## Sus scrofa SRSF11, Sus scrofa serine/arginine-rich splicing factor 11 (SRSF11), mRNA.

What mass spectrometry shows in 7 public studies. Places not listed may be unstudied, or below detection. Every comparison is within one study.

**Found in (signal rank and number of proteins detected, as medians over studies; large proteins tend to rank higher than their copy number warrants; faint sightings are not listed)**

• pancreas: #1200 of 6900 (1 study)
• pancreatic ductal organoids: #1500 of 8300 (1 study)
• peripheral blood mononuclear cells: #1300 of 2800 (1 study)
• airway leukocytes: #1600 of 2400 (1 study)
• endometrium: #2500 of 5100 (1 study)
• right ventricle: #2600 of 5000 (1 study)
• left atrium: #2700 of 5200 (1 study)
• left ventricle: #2700 of 5000 (1 study)
• right atrium: #2800 of 5200 (1 study)
• pituitary gland: #4200 of 6400 (1 study)